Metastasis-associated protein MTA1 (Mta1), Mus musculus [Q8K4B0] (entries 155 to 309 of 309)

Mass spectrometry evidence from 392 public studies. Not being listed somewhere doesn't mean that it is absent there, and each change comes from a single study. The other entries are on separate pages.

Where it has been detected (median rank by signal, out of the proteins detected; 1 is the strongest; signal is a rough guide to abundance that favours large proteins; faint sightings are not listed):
* N9 microglia: #3000 of 6300 (1 study)
* immortalized bone marrow-derived macrophages: #2700 of 5100 (3 studies, 1800 to 2900)
* cortico-hippocampal neurons: #2400 of 4000 (1 study)
* brain: #2900 of 6000 (22 studies, middle half 2600 to 3700)
* visceral adipose tissue: #3600 of 8700 (1 study)
* brown adipose tissue: #3100 of 6300 (2 studies, 2600 to 3600)
* spinal cord macrophages: #3600 of 8400 (1 study)
* heart: #3100 of 6000 (5 studies, 2400 to 4500)
* intestinal epithelial cells: #3400 of 7300 (1 study)
* lung: #3400 of 7000 (9 studies, middle half 2300 to 3700)
* pancreatic epithelial cells: #2900 of 5400 (1 study)
* Ba/F3 cells: #2800 of 4900 (3 studies, 1400 to 2800)
* sciatic nerve: #2900 of 5200 (2 studies, 2000 to 3800)
* splenic red pulp macrophages: #3300 of 6400 (1 study)
* brain endothelial cells: #3000 of 5500 (3 studies, 1800 to 3300)
* bone marrow-derived macrophages: #3500 of 7000 (4 studies, 2600 to 4400)
* iKras PDAC cells: #3000 of 5100 (1 study)
* prefrontal cortex: #3100 of 5600 (4 studies, 2300 to 4000)
* kidney: #3700 of 7900 (5 studies, 2700 to 5400)
* small cell lung cancer cells: #3200 of 5700 (1 study)
* intestinal organoids: #3100 of 5300 (2 studies, 2600 to 3600)
* colon epithelium (Mus musculus with Citrobacter rodentium): #3400 of 6300 (1 study)
* heart left ventricle: #3000 of 5100 (2 studies, 2800 to 3300)
* liver sinusoidal endothelial cells: #3500 of 6500 (1 study)
* hypothalamus: #3700 of 7100 (2 studies, 3000 to 4400)
* macrophages: #3200 of 5500 (2 studies, 3100 to 3400)
* colon (Mus musculus with Citrobacter rodentium): #3000 of 4700 (1 study)
* bone marrow monocytes: #2900 of 4100 (1 study)
* spinal cord: #3200 of 5100 (2 studies, 1800 to 4700)
* colon: #4300 of 8800 (3 studies, 2900 to 5400)
* dorsal root ganglion: #3700 of 6600 (2 studies, 3200 to 4200)
* Hepa 1-6 cells: #4100 of 7800 (1 study)
* cultured microglia: #3900 of 7000 (1 study)
* liver: #3900 of 6900 (16 studies, middle half 3400 to 4400)
* gonadal white adipocytes: #4100 of 7600 (1 study)
* skeletal muscle: #4100 of 7500 (2 studies, 3500 to 4700)
* AML cells: #3500 of 5600 (1 study)
* mast cells: #3900 of 6600 (1 study)
* calvarial osteoblasts: #3400 of 4800 (1 study)
* small intestine: #3600 of 5200 (1 study)
* intestine: #4400 of 7600 (3 studies, 2700 to 4500)
* stomach: #4400 of 7700 (3 studies, 3100 to 4500)
* preosteoclasts: #3800 of 5600 (1 study)
* kidney tubules: #3800 of 5600 (1 study)
* peritoneal macrophages: #4200 of 6800 (1 study)
* large intestine: #4800 of 7300 (1 study)

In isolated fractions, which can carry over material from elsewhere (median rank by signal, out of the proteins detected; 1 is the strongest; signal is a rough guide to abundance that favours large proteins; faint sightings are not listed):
* embryonic fibroblasts, chromatin gradient fraction 2: #30 of 1900 (1 study)
* forebrain excitatory neurons, nucleus: #81 of 2100 (1 study)
* T-cell blasts, exosomes: #150 of 3100 (1 study)
* C2C12 cells, nucleus: #280 of 5800 (1 study)
* brain, pericentric heterochromatin: #230 of 2800 (1 study)
* early differentiated embryonic stem cells, chromatin: #340 of 4200 (1 study)
* embryonic stem cells, mitotic chromosomes: #300 of 3100 (1 study)
* brain, nucleus: #330 of 3100 (1 study)
* T-cell blasts, T-cell immunological synaptosomes: #380 of 3300 (1 study)
* epiblast stem cells, chromatin: #420 of 4000 (1 study)
* embryonic stem cells, nuclear extract: #430 of 3200 (2 studies, 410 to 450)
* embryonic stem cells, chromatin: #510 of 3500 (5 studies, 260 to 610)
* leptotene/zygotene spermatocytes, chromatin: #410 of 1700 (1 study)
* mesothelial cells, membranes: #790 of 6000 (1 study)
* pluripotent stem cells, chromatin: #830 of 5600 (1 study)
* pancreas, soluble fraction: #720 of 4000 (1 study)
* pachytene/diplotene/diakinesis spermatocytes, chromatin: #540 of 2000 (1 study)
* liver, pericentric heterochromatin: #620 of 2100 (1 study)
* embryonic stem cells, nucleus: #900 of 4200 (3 studies, 250 to 1000)
* liver, nucleus: #740 of 2800 (1 study)
* small intestinal epithelial cells, membranes: #1100 of 6400 (1 study)
* brain endothelial cells, extracellular vesicles: #1200 of 4900 (1 study)

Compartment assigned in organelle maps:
* nucleus, including nuclear pore complex: cortical neurons
* nuclear pore complex/nuclear: primary neurons
* nuclear chromatin: E14TG2a cells
* chromatin: E14TG2a cells

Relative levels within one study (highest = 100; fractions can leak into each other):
* mesangial cells 100, glomerular endothelial cells 98, podocytes 49
* brain pericentric heterochromatin 100, brain nucleus 82, liver nucleus 29, liver pericentric heterochromatin 21
* microglia 100, BV-2 cells 24, cultured microglia 12
* fractions of neural stem cells: nucleus 100, whole 12, cytosol 3
* olfactory bulb 100, cerebellum 95, septum 72, hippocampus 72, down to tectum 50
* fractions of 4T1 cells: small extracellular vesicles 100, large extracellular vesicles 41, 2800 g pellet 33, blebbisomes 13

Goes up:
* primary B cells from mouse lymph nodes, activated in culture | LPS + IL-4 stimulation vs naive | 1.8x (n=3)
* primary B cells from mouse lymph nodes | activated vs naive | 1.7x (n=3)
* CD19+ B cells sorted from lymph nodes of adult C57BL/6 mice | LPS and IL-4 (24 h) vs naive | 1.5x (n=3)
* B cells purified from lymph nodes of adult C57BL/6 mice | anti-CD40 + IL-4 (40 h) vs naive | 1.9x (n=3)
* B cells purified from lymph nodes of adult C57BL/6 mice | anti-IgM (40 h) vs naive | 1.8x (n=3)
* B cells purified from lymph nodes of adult C57BL/6 mice | anti-IgM + anti-CD40 (40 h) vs naive | 1.9x (n=3)
* B cells purified from lymph nodes of adult C57BL/6 mice | anti-IgM + anti-CD40 + IL-4 (40 h) vs naive | 2x (n=3)
* B cells purified from lymph nodes of adult C57BL/6 mice | anti-IgM + IL-4 (40 h) vs naive | 1.9x (n=3)
* sorted CD45-intermediate B220-intermediate IgM-negative pro- and pre-B cell precursors from bone marrow of mice | leukemia with homozygous mutant IL7R vs control pro/pre-B cells | 1.7x (n=3)
* EpCAM+ colonic epithelial cells sorted from distal colon of C57BL/6 mice | CRM12 C. rodentium-attached cells (6 dpi) vs uninfected | 1.4x (n=3)
* mouse embryonic stem cell-derived gastruloids | 120 h vs 0 h | 1.5x (n=3)
* J774.2 mouse macrophage cells | Mycobacterium tuberculosis infection (MOI 5, 24 h) vs uninfected | 2.9x (n=3)
* oocyte-like cells (mini-oocytes) induced in culture from mouse embryonic stem cells vs fully grown oocytes collected from ovaries of mice | 4F mini-oocytes (day 21) vs in vivo fully grown oocytes | 2.3x (n=3)
* testes of adult mice | Mov10l1 conditional knockout vs littermate control | 2.2x (n=5)

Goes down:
* splenic B cells from Cd23-cre mice activated for 24 h on CD40L-expressing feeder cells with IL-4 | Eif4a1 knockout vs wild type | 1.7x (n=3)
* membrane fraction of bone marrow cells from INR leukemic mice co-cultured with bone marrow endothelial cells | Compound 27 Elovl1 inhibitor (7 days) vs vehicle | 3.6x (n=3)
* brain of C57BL/6J mice | 4 weeks vs 1 week of age | 1.9x (n=9)
* EpCAM+ colonic epithelial cells sorted from distal colon of C57BL/6 mice | C. rodentium-attached vs non-attached cells, wild-type infection at 6 dpi | 1.5x (n=3)
* neutrophils differentiated from mouse Hoxb8 cells for 4 days vs mouse Hoxb8 cell-derived progenitors, before differentiation | day 4 neutrophils vs day 0 progenitors, control cells | 10x (n=3)
* immortalized bone-marrow-derived macrophages from mice | Pam3CSK4 priming then transfected lipid IVa vs untreated | 2.1x (n=3)
* mini-gut organoids grown from mouse Lgr5+ intestinal stem cells in Matrigel | differentiated enterocyte-like state (Wnt inhibition with IWP-2) vs crypt-like state (Wnt stimulation with CHIR99021) | 2.9x (n=3)
* mini-gut organoids grown in Matrigel from mouse Lgr5+ intestinal stem cells | differentiated (Wnt inhibition, IWP-2) vs crypt-like (Wnt stimulation, CHIR99021) | 3x (n=3)
* kidney of C57BL/6J mice | 4 weeks vs 1 week of age | 2.2x (n=10)
* whole lenses of postnatal day 1 C57BL/6J mice vs whole lenses of embryonic day 15.5 C57BL/6J mice | postnatal day 1 vs embryonic day 15.5, wild type | 1.3x (n=3)
* liver of C57BL/6J mice | 4 weeks vs 1 week of age | 1.7x (n=10)
* quiescent primary lung fibroblasts from mice, grown to confluence in culture | 450 mOsm/l medium vs 350 mOsm/l control, both at 37 °C | 1.4x (n=2)
* mouse embryonic fibroblast (MEF) cells | osmotic stress (sucrose 450 mosm/L, 24 h) vs control medium, both mock transfected | 1.8x (n=5)
* mouse embryonic fibroblast (MEF) cells | osmotic stress (sucrose 450 mosm/L, 24 h) vs control medium, both Bpgm knockdown | 2.5x (n=5)
* mouse NIH-3T3 fibroblasts | valinomycin vs vehicle | 2.8x (n=3)
* oocytes isolated from mouse ovaries | postnatal day 15 vs day 10 | 4.8x (n=6)
* pancreatic islets of female mice | beta-cell Vps41 knockout vs floxed control | 1.7x (n=3)
* primary myoblasts isolated from mouse gastrocnemius muscle and expanded in culture | ERK inhibitor (24 h) vs DMSO | 1.7x (n=3)
* back skin of adult mice | imiquimod with vehicle gel vs vehicle gel only | 1.5x (n=6)
* in vitro polarised CD4+ T cells from spleen and lymph nodes of mice | HDAC1 knockout vs wild type, under classical Th2 polarisation | 2.1x (n=4)
* in vitro polarised CD4+ T cells from spleen and lymph nodes of mice | HDAC1 knockout vs wild type, under pathogenic Th2 polarisation | 1.8x (n=3)

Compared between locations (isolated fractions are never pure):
* Mus musculus | GFP-positive interneurons vs GFP-negative cells, both from sham mice | 2x higher (n=6)
* Mus musculus | dentate gyrus granule cells vs CA pyramidal cells | 2.1x higher (n=2)
* fractions of E14 mouse embryonic stem cells | nuclear extract vs cytosolic fraction | 8.4x higher (n=2)
* Mus musculus | kidney vs brain | 1.6x lower (n=2)
* Mus musculus | Lgr5-high cells vs Lgr5-low cells | 2.3x higher (n=12)
* Mus musculus | liver vs brain | 1.4x lower (n=2)
* mouse neural stem cells | nucleus vs whole cell input | 8.1x higher (n=4)
* mouse neural stem cells | nucleus vs cytosol | 33x higher (n=4)
* Mus musculus | podocytes vs endothelial cells | 1.9x lower (n=5)

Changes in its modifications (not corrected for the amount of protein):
* S386 phosphorylation (Q8K4B0): mouse Ba/F3 cells expressing FLT3-ITD with the insertion in the juxtamembrane domain | quizartinib (24 h) vs untreated | 1.7x lower (n=4)
* S449 phosphorylation (Q8K4B0): mouse 3T3-L1 adipocytes differentiated in culture | chronic insulin vs untreated, both insulin-stimulated | 1.8x lower (n=4)
* S449 phosphorylation (Q8K4B0): mouse 3T3-L1 adipocytes differentiated in culture | dexamethasone vs untreated, both insulin-stimulated | 1.9x lower (n=4)
* S449 phosphorylation (Q8K4B0): mouse 3T3-L1 adipocytes differentiated in culture | dexamethasone vs untreated, both unstimulated | 2x lower (n=4)
* S449 phosphorylation (Q8K4B0): mouse Ba/F3 pro-B cells expressing JAK2 | JAK2 V617F vs wild-type JAK2, both untreated | 3x lower (n=4)
* S449 phosphorylation (Q8K4B0): mouse Ba/F3 pro-B cells expressing JAK2 V617F | Ybx1 shRNA knockdown vs non-targeting shRNA | 2.1x lower (n=4)
* S449 phosphorylation (Q8K4B0): liver of mice | long-acting glucagon analogue vs vehicle, chow diet | 1.7x lower (n=4)
* S449 phosphorylation (Q8K4B0): quiescent primary lung fibroblasts from mice, grown to confluence in culture | 450 mOsm/l medium vs 350 mOsm/l control, both at 37 °C | 1.6x lower (n=2)
* S449 phosphorylation (Q8K4B0): quiescent primary lung fibroblasts from mice, grown to confluence in culture | 32 °C vs 37 °C, both in 350 mOsm/l medium | 1.4x higher (n=2)
* S522 phosphorylation (Q8K4B0): Erk1-knockout, Erk2-null mouse embryonic stem cells expressing analogue-sensitive Erk2 Q103A and inducible cRAF-ErT2 | 4OHT induction of cRAF-ErT2 (2 h) vs non-induced, both with DMSO | 2.1x higher (n=3)
* S522 phosphorylation (Q8K4B0): Erk1-knockout, Erk2-null mouse embryonic stem cells expressing analogue-sensitive Erk2 Q103A and inducible cRAF-ErT2 | 1-NM-PP1 vs DMSO pretreatment, both with 4OHT induction | 2.2x lower (n=3)
* S522 phosphorylation (Q8K4B0): hippocampus of adult male C57BL/6N mice | pilocarpine-induced status epilepticus vs mock treatment, both 4 h after, diazepam given to both | 3.8x higher (n=4)
* S522 phosphorylation (Q8K4B0): hippocampus of adult male C57BL/6N mice | pilocarpine-induced status epilepticus vs mock treatment, both 24 h after, diazepam given to both | 1.5x higher (n=4)
* S558 phosphorylation (Q8K4B0): cultured hippocampal neurons from mouse embryos (DIV21) | high KCl (56 mM, 5 min) vs low KCl (5.6 mM, 5 min) | 1.9x higher (n=4)
* S576 phosphorylation (Q8K4B0): mouse 3T3-L1 adipocytes differentiated in culture | chronic insulin vs untreated, both insulin-stimulated | 1.8x lower (n=4)
* S576 phosphorylation (Q8K4B0): mouse 3T3-L1 adipocytes differentiated in culture | dexamethasone vs untreated, both insulin-stimulated | 1.9x lower (n=4)
* S576 phosphorylation (Q8K4B0): mouse 3T3-L1 adipocytes differentiated in culture | TNF vs untreated, both insulin-stimulated | 2.1x higher (n=4)
* S576 phosphorylation (Q8K4B0): mouse 3T3-L1 adipocytes differentiated in culture | dexamethasone vs untreated, both unstimulated | 3x lower (n=4)
* S576 phosphorylation (Q8K4B0): mouse Ba/F3 pro-B cells expressing JAK2 V617F | Ybx1 shRNA knockdown vs non-targeting shRNA | 1.8x lower (n=4)
* S576 phosphorylation (Q8K4B0): mouse Ba/F3 cells expressing FLT3-ITD with the insertion in the juxtamembrane domain | quizartinib (24 h) vs untreated | 2.5x lower (n=4)
* S576 phosphorylation (Q8K4B0): mouse embryonic stem cells grown in SILAC medium | etoposide (0.5 µM, 4 h) vs untreated | 1.5x lower (n=2)
* S576 phosphorylation (Q8K4B0): Erk1-knockout, Erk2-null mouse embryonic stem cells expressing analogue-sensitive Erk2 Q103A and inducible cRAF-ErT2 | 1-NM-PP1 vs DMSO pretreatment, both with 4OHT induction | 1.4x higher (n=3)
* S576 phosphorylation (Q8K4B0): mouse NIH3T3 cell clones stably expressing human Erk1 | day 3 vs day 1 after plating, wild-type Erk1 | 3x lower (n=3)
* S576 phosphorylation (Q8K4B0): mouse NIH3T3 cell clones stably expressing human Erk1 | day 3 vs day 1 after plating, Erk1 R84H | 2x lower (n=3)
* S639 phosphorylation (Q8K4B0): cultured hippocampal neurons from mouse embryos (DIV21) | high KCl (56 mM, 5 min) vs low KCl (5.6 mM, 5 min) | 2.1x higher (n=4)
* S639 phosphorylation (Q8K4B0): hippocampus of adult male C57BL/6N mice | pilocarpine-induced status epilepticus vs mock treatment, both 4 h after, diazepam given to both | 1.5x lower (n=4)
* T382 phosphorylation (Q8K4B0): mouse embryonic stem cells grown in SILAC medium | etoposide (0.5 µM, 4 h) vs untreated | 3.1x lower (n=2)
* T382 phosphorylation (Q8K4B0): Erk1-knockout, Erk2-null mouse embryonic stem cells expressing analogue-sensitive Erk2 Q103A and inducible cRAF-ErT2 | 4OHT induction of cRAF-ErT2 (2 h) vs non-induced, both with DMSO | 2.3x higher (n=3)
* T382 phosphorylation (Q8K4B0): Erk1-knockout, Erk2-null mouse embryonic stem cells expressing analogue-sensitive Erk2 Q103A and inducible cRAF-ErT2 | 1-NM-PP1 vs DMSO pretreatment, both with 4OHT induction | 2x lower (n=3)
* T564 phosphorylation (Q8K4B0): ULK1/ULK2 double knockout mouse embryonic fibroblasts | HBSS starvation (1 h) vs fed DMEM, in ULK1-re-expressing cells | 2.1x lower (n=5)
* T564 phosphorylation (Q8K4B0): mouse embryonic stem cells grown in SILAC medium | etoposide (0.5 µM, 4 h) vs untreated | 1.6x lower (n=2)
* T564 phosphorylation (Q8K4B0): mouse NIH3T3 cell clones stably expressing human Erk1 | day 3 vs day 1 after plating, wild-type Erk1 | 3.8x lower (n=3)
* T564 phosphorylation (Q8K4B0): mouse NIH3T3 cell clones stably expressing human Erk1 | day 3 vs day 1 after plating, Erk1 R84H | 12x lower (n=3)